NODGS, Nodulin/glutamine synthase-like protein, Arabidopsis thaliana

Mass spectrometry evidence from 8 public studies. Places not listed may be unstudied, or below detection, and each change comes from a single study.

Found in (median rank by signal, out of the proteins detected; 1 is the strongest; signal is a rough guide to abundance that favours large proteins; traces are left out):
• seed — no. 1900 of 7800 (1 study)
• seedling — no. 1600 of 3400 (4 studies, 1200 to 3000)
• leaf — no. 2200 of 3700 (1 study)

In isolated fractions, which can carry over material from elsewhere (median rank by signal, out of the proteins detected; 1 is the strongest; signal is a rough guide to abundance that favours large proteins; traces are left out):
• cell suspension culture, soluble fraction — no. 940 of 6000 (1 study)

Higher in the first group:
• seeds of Arabidopsis thaliana accession Cvi-0; imbibed (48 h) vs after-ripened seeds, monosomal fraction: 1.7-fold (n=3)